## Drosophila melanogaster Ulp1, GH15225p

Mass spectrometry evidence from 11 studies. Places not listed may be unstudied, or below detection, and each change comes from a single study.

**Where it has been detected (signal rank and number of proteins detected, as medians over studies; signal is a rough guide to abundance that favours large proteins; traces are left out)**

  S2R+ cells  no. 1900 of 4200 (1 study)
  head  no. 2900 of 5800 (2 studies, 1800 to 4000)
  testis  no. 2900 of 5700 (1 study)
  prepupa  no. 3200 of 6900 (1 study)

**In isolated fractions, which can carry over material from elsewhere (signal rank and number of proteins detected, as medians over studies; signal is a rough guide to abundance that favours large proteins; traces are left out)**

  embryo, nuclear matrix  no. 210 of 1300 (1 study)
  Kc167 cells, nucleus  no. 360 of 3600 (1 study)
  embryo, nucleus  no. 750 of 3600 (1 study)
  S2 cells, lipid droplets  no. 1200 of 4100 (1 study)

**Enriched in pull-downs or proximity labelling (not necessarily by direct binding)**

  NTAP-Ph pull-down vs mock pull-down — anti-protein A pull-downs from cryo-milled Drosophila melanogaster embryos — 4.7× (n=3)
  Nxf2-HA pull-down vs untagged control — anti-HA pull-downs from Drosophila melanogaster — 6.3× (n=2)